Title: FNDC3A Fibronectin type-III domain-containing protein 3a in Gallus gallus [Q5ZJP5]

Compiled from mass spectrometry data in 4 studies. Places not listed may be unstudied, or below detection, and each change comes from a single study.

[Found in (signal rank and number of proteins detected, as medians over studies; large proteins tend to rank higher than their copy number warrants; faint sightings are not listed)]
bursa of Fabricius (Gallus gallus with Reticuloendotheliosis virus)  no. 3400 of 5600 (1 study)
liver  no. 3600 of 5300 (1 study)

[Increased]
day 6 vs day 1 of chondrogenic culture — chondrogenic micromass cultures from chicken embryonic limb bud chondroprogenitor cells — 2.7x (n=3)

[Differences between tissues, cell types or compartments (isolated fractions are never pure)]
migrasomes (collagen) vs cell body — Gallus gallus embryo cells — 1.8x higher (n=3)